**Serum metabolites of mice mono-colonized with Clostridium sporogenes**

Germ-free adult male Swiss Webster mice were colonized with Clostridium sporogenes alone, and serum was collected four weeks later. This anaerobe ferments amino acids and reductively converts tryptophan to indolepropionic acid and phenylalanine to phenylpropionate, which the host conjugates to hippurate. Metabolites were measured by reversed-phase LC-MS in negative ion mode against authentic standards.

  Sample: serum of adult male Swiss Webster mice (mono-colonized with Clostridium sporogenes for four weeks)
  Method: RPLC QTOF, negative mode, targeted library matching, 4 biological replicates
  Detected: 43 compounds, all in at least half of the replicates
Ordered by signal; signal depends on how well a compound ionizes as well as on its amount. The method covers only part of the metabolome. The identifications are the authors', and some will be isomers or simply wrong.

| Name | Found in |
| --- | --- |
| Linoleic acid | 4/4 |
| Palmitic acid | 4/4 |
| Taurocholic acid | 4/4 |
| Lactic acid | 4/4 |
| Indolepropionic acid | 4/4 |
| Leucine or Norleucine | 4/4 |
| Malic acid | 4/4 |
| Methylmalonic acid or Succinic acid | 4/4 |
| Tryptophan | 4/4 |
| Citric acid or Isocitric acid | 4/4 |
| Sebacic acid | 4/4 |
| Hippuric acid | 4/4 |
| Hexose | 4/4 |
| Pentadecanoic acid | 4/4 |
| 2,6-Dihydroxybenzoic acid | 4/4 |
| Fumaric acid or Maleic acid | 4/4 |
| Tauroursodeoxycholic acid | 3/4 |
| Diacetyl | 4/4 |
| Methionine | 4/4 |
| 4-Ethyloctanoic acid | 4/4 |
| Pantothenic acid | 4/4 |
| Uric acid | 4/4 |
| Indolelactic acid | 4/4 |
| Aconitic acid | 4/4 |
| Hydroxyglutaric acid or Citramalic acid | 4/4 |
| Inosine | 4/4 |
| Cinnamoylglycine | 4/4 |
| 2-Hydroxybutyric acid or 3-Hydroxybutyric acid or 3-Hydroxyisobutyric acid | 4/4 |
| N-Butyrylglycine | 4/4 |
| 3-Hydroxyisovaleric acid | 4/4 |
| N-Formylmethionine | 4/4 |
| Glutamic acid | 4/4 |
| Hexanoylglycine | 4/4 |
| N-Acetylmethionine | 4/4 |
| 4-Pyridoxic acid | 4/4 |
| Glycerol 2-phosphate | 4/4 |
| 6-Phosphogluconic acid | 4/4 |
| Gluconic acid | 4/4 |
| Catechol | 4/4 |
| Ribose 5-phosphate | 4/4 |
| N-Acetyltryptophan | 4/4 |
| 2-Hydroxy-3-methylpentanoic acid or 2-Hydroxy-4-methylpentanoic acid | 4/4 |
| Kynurenic acid | 4/4 |

Indolepropionic acid ranks among the more intense features and hippuric acid is detected. Both derive from C. sporogenes reduction of aromatic amino acids, hippurate after host conjugation.